## Uncharacterized protein LOC100577527 (100577527) in Apis mellifera

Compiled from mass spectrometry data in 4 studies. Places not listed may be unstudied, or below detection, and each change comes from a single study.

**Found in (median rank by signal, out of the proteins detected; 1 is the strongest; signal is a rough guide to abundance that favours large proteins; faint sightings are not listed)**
sperm  #270 of 3400 (1 study)
venom  #110 of 260 (2 studies, 47 to 180)
whole body  #290 of 1700 (1 study)